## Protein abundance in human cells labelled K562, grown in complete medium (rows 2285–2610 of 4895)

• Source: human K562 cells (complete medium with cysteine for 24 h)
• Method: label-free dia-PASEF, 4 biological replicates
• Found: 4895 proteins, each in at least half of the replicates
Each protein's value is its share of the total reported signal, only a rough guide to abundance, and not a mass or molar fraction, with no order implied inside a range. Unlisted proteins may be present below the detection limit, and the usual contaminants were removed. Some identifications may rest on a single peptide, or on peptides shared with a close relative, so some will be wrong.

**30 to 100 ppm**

• ABCF2
• ACACA
• ACSL3
• ADD2
• AFTPH
• AGA
• AIP
• AKR1D1
• ALDH2
• ANAPC15
• ANKRD10
• ANLN
• AP1B1
• AP2M1
• AP3B1
• AP3S1
• ARFGAP3
• ARG2
• ARHGAP1
• ARHGEF1
• ARL2BP
• ARMC1
• ASRGL1
• ATAD3A
• ATAD3B
• ATG9A
• ATN1
• ATP2A2
• ATP2B4
• ATP6V0D1
• BACC1
• BAIAP2
• BAX
• BET1
• BET1L
• BLOC1S4
• BORCS8
• C1orf198
• C5orf24
• C9orf40
• CCNT1
• CD55
• CDC42EP4
• CDC42SE2
• CDK2
• CDKN1B
• CELF1
• CENPS
• CHD4
• CHMP2B
• CHMP4C
• CHMP7
• CIR1
• CKAP2
• CKAP5
• CKMT1A
• CLCC1
• CLUH
• CNOT4
• COMMD9
• COPG2
• COPS2
• COPS8
• CPSF3
• CRYZ
• CSTF3
• CTBP1
• CTNNBL1
• CTR9
• CYB5B
• CYC1
• DDX41
• DGCR8
• DHRS11
• DHX38
• DLGAP4
• DLGAP5
• DNAAF2
• DNAJC12
• DNAJC6
• DNM1L
• DNMT1
• DSG2
• ECM1
• EIF2B2
• EIF4G2
• ELL
• ERAP1
• EXOSC4
• EXOSC7
• EXOSC9
• EYA3
• FADD
• FAM133B
• FAM98B
• FHOD1
• FKBP15
• FKBPL
• GCLC
• GLUD1
• GNAI3
• GNB1L
• GNB2
• GNL1
• GRB10
• GSN
• GTF2E1
• GTF3C4
• HADHB
• HAUS8
• HBQ1
• HCCS
• HDAC2
• HDAC6
• HK1
• HMOX2
• IDE
• IDH3A
• INCENP
• IPO9
• IRF2BP1
• IST1
• ITGB1
• KDM3B
• KLF3
• LAMTOR3
• LAS1L
• LCP2
• LEMD3
• LIG1
• LIG3
• LIMS1
• LMAN1
• LNPK
• LRBA
• LTA4H
• MACF1
• MAGEB2
• MCMBP
• MEIS1
• MND1
• MPHOSPH8
• MPST
• MRPL2
• MRPL53
• MRPS16
• MRPS18C
• MRTO4
• MT-CO2
• MTHFD2
• MTREX
• NAP1L5
• NARF
• NAV1
• NCAPG
• NCOA1
• NDC80
• NDRG3
• NDUFS3
• NEK9
• NFATC2IP
• NFATC3
• NFKBIB
• NGLY1
• NIBAN2
• NIPBL
• NKTR
• NOL3
• NOL8
• NOP10
• NOP14
• NOPCHAP1
• NQO1
• NUP58
• OGA
• OGDH
• OXCT1
• PAAF1
• PABIR2
• PAGR1
• PARG
• PARN
• PCK2
• PDCD2L
• PDXDC1
• PJA2
• PLEKHA5
• PLIN2
• PLPBP
• PLRG1
• PMM2
• POLR2H
• POLR3H
• PPIL4
• PPIP5K2
• PPP1R10
• PPP6R1
• PRC1
• PREP
• PRG2
• PRKAB1
• PRKAG1
• PRPF4
• PRR12
• PRRC2B
• PSPH
• PSRC1
• PTPN11
• PTPRC
• PYGO2
• QARS1
• RAB3IL1
• RAB4A
• RAD50
• RASL10B
• RBBP5
• RBBP6
• RBM25
• RBM26
• RCHY1
• RCOR1
• RFC1
• RFC5
• RIC8A
• RIF1
• RIMOC1
• RIOK2
• RPAIN
• RPN1
• RPRD2
• RPS6KA3
• RPS6KC1
• RRP36
• SARG
• SEC61G
• SEPHS1
• SEPTIN6
• SEPTIN7
• SF3B6
• SH3GLB1
• SIRT1
• SLC2A3
• SLC39A10
• SLC4A2
• SMC1A
• SMC4
• SMIM24
• SNRPB2
• SPCS1
• SPEN
• SPTB
• SRPRB
• SRXN1
• SSBP3
• STAT5B
• STING1
• STK24
• STK38
• STRN4
• STX10
• SUCLG1
• SURF4
• SVIP
• TADA3
• TBC1D22B
• TECR
• TFAP4
• THYN1
• TIPIN
• TMED10
• TMED5
• TMED8
• TMEM184C
• TOP2B
• TRIM25
• TRIP10
• TRMT10C
• TSEN15
• TSG101
• TWSG1
• TXLNG
• TYMS
• UBA5
• UBE2G1
• UBL7
• UBTF
• UMAD1
• UQCRC2
• VAMP7
• VPS72
• VRK1
• WDR12
• WDR18
• WDR5
• WIZ
• YJU2
• YKT6
• YOD1
• ZFR
• ZFYVE16
• ZNF24
• ZNF280C
• ZNF512B
• ZNF609
• ZNF830

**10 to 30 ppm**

• ABCF3
• ARMC6
• ATP6V1C1
• BABAM2
• BST2
• COIL
• CPNE1
• DNAJB2
• E4F1
• EIF2B5
• F11R
• GPN1
• IPO11
• IRF3
• PABIR1
• RBM7
• SH3GLB2
• SMARCA5
• SOD3
• WAPL
• ZFAND2B